== uvrA (UvrABC system protein A), Helicobacter pylori [Q9ZLD6] ==

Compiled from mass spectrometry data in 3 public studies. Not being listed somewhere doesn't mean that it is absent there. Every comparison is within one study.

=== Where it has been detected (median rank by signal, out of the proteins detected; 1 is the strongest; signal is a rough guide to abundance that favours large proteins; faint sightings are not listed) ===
cultured cells [no. 760 of 1100 (3 studies, 430 to 1400)]

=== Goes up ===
shaving supernatant of live Helicobacter pylori strain J99 cells; trypsin shaving vs no trypsin, 10 min, unfixed cells: 6.7-fold (n=4)
shaving supernatant of live Helicobacter pylori strain J99 cells; trypsin shaving vs no trypsin, 20 min, unfixed cells: 8.9-fold (n=4)
shaving supernatant of live Helicobacter pylori strain J99 cells; trypsin shaving vs no trypsin, 30 min, unfixed cells: 23-fold (n=4)
shaving supernatant of live Helicobacter pylori strain J99 cells; trypsin shaving vs no trypsin, 10 min, PFA-fixed cells: 1.9-fold (n=4); this study has 2 more such comparisons